# 4-hydroxyphenylpyruvate dioxygenase (hpd), Danio rerio

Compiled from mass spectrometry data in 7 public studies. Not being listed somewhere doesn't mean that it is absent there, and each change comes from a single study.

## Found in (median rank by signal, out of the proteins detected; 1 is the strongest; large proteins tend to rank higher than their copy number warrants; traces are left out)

  liver — rank 130 of 3000 (2 studies, 23 to 240)
  gut — rank 130 of 480 (1 study)
  brain — rank 310 of 710 (1 study)
  testis — rank 420 of 1100 (1 study)
  retina — rank 480 of 1300 (1 study)
  gastrointestinal tract — rank 600 of 1700 (1 study)
  embryo — rank 5400 of 7700 (1 study)